== Effect of 10-minute insulin on IRS1-associated proteins in mouse 3T3-L1 adipocytes ==

Endogenous IRS1 was immunoprecipitated from serum-starved mouse 3T3-L1 adipocytes, either left unstimulated or treated with 1 nM insulin for 10 minutes. After insulin binds its receptor, the receptor phosphorylates IRS1 on tyrosines. These phosphotyrosines recruit SH2-containing partners, most notably the regulatory subunits of class IA PI3K.

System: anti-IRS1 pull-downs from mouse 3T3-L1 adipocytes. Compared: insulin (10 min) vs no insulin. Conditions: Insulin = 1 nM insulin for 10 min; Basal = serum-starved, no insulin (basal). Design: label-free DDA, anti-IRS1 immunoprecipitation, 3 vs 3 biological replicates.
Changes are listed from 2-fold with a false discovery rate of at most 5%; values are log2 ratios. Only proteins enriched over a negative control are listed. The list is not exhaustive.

Of 807 proteins tested, 3 were higher and 1 lower in “Insulin” than in “Basal”.

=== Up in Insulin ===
- Pik3cb – Phosphatidylinositol 4,5-bisphosphate 3-kinase catalytic subunit beta isoform [Q8BTI9]: +6.2, 3/3 agree
- Pik3ca – Phosphatidylinositol 4,5-bisphosphate 3-kinase catalytic subunit alpha isoform [P42337]: +5.9, 3/3 agree
- Pik3r1 – Phosphatidylinositol 3-kinase regulatory subunit alpha [P26450]: +2.4, 3/3 agree

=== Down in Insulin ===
- Usp9x – Ubiquitin carboxyl-terminal hydrolase 9X [P70398]: -1.8, 3/3 agree

The catalytic subunits p110β and p110α and the regulatory subunit p85α rise sharply on IRS1 after insulin, consistent with tyrosine-phosphorylation-dependent recruitment of PI3K. The deubiquitinase USP9X goes the other way, with less associated with IRS1 after stimulation.